THRAP3 (Thyroid hormone receptor associated protein 3) in Chlorocebus sabaeus

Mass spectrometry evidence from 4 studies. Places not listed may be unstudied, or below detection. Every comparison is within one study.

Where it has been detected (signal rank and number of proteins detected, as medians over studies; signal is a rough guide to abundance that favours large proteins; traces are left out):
COS-7 cells — rank 690 of 7900 (1 study)
Vero E6 cells (Chlorocebus sabaeus with Severe acute respiratory syndrome coronavirus 2) — rank 710 of 4400 (3 studies, 250 to 1600)
Vero E6 cells — rank 960 of 5100 (2 studies, 250 to 1700)